Title: SLC39A4 Zinc transporter ZIP4, Homo sapiens [Q6P5W5]

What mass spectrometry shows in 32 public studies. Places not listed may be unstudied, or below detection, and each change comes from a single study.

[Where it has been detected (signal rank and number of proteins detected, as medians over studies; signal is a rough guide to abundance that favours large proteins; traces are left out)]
intestinal organoid monolayers (Homo sapiens with microbial community); no. 530 of 6300 (1 study)
jejunal mucosa; no. 630 of 6400 (1 study)
jejunal enterocytes; no. 640 of 6200 (1 study)
small intestine epithelium; no. 540 of 890 (1 study)
HepG2 cells; no. 2700 of 7400 (14 studies, middle half 2000 to 3300)
SW1463 cells; no. 2900 of 8600 (1 study)
HepAD38 cells; no. 2300 of 4400 (1 study)
jejunal enteroids; no. 3500 of 6700 (1 study)
bile duct; no. 2900 of 4600 (1 study)
intestinal epithelial cell monolayers; no. 3500 of 5500 (1 study)
TT cells; no. 4300 of 8100 (1 study)
liver metastasis; no. 4300 of 7000 (1 study)
NCI-H1568 cells; no. 4500 of 7200 (1 study)
colon organoids; no. 4700 of 7500 (1 study)
KYSE-270 cells; no. 5200 of 8300 (1 study)

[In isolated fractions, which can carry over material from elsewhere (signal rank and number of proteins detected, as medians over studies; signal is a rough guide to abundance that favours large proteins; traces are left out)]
MIHA cells, extracellular vesicles; no. 510 of 1800 (1 study)

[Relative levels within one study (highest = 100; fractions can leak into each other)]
HepG2 cells 100, HuH-6 cells 91, Hep3B cells 3
HepG2 cells 100, Huh-6 cells 91, Hep3B cells 3

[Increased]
PHD2 and GSTP1 double knockout vs control — human HT29 colorectal cancer cells — 2.5× (n=3)
day 4 of differentiation vs day 0 iPSCs — human Ff-I01 iPSCs differentiated into hepatocyte-like cells in 2D culture — 6.3× (n=2)
day 9 of differentiation vs day 0 iPSCs — human Ff-I01 iPSCs differentiated into hepatocyte-like cells in 2D culture — 3.8× (n=3)
day 11 of differentiation vs day 0 iPSCs — human Ff-I01 iPSCs differentiated into hepatocyte-like cells in 2D culture — 8.9× (n=3)
day 13 of differentiation vs day 0 iPSCs — human Ff-I01 iPSCs differentiated into hepatocyte-like cells in 2D culture — 14× (n=3)
day 17 of differentiation vs day 0 iPSCs — human Ff-I01 iPSCs differentiated into hepatocyte-like cells in 2D culture — 5.4× (n=2)
basal-out suspension culture vs Matrigel culture, both in differentiation medium for 6 days — human jejunal enteroids derived from adult stem cells — 34× (n=4)
apical-out suspension culture vs Matrigel culture, both in differentiation medium for 6 days — human jejunal enteroids derived from adult stem cells — 17× (n=4)

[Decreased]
3D culture vs 2D culture — human C3A hepatocellular carcinoma cells — 1.9× (n=3)
differentiated cells vs stem cells — differentiated epithelial cells of human colon organoids grown in vitro vs stem cells of human colon organoids grown in vitro — 1.7× (n=3)
auxin-induced UPF1 depletion (18 h) vs DMSO — human HCT116 cells with auxin-inducible degron-tagged UPF1 — 1.9× (n=5)
auxin-induced UPF1 depletion (24 h) vs DMSO — human HCT116 cells with auxin-inducible degron-tagged UPF1 — 1.5× (n=4)
acetaminophen plus interleukin-6 vs interleukin-6 alone — human HepG2 hepatoma cells — 1.5× (n=3)
diclofenac vs DMSO vehicle — human HepG2 hepatoma cells — 1.5× (n=3)
squamous cell carcinoma vs adenocarcinoma — early-stage non-small cell lung cancer tumours — 1.8× (n=32)
large cell neuroendocrine carcinoma vs adenocarcinoma — early-stage non-small cell lung cancer tumours — 1.7× (n=10)

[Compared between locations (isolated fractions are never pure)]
HepG2 cells vs PH5CH hepatocytes — Homo sapiens — quantified only in HepG2 (n=3)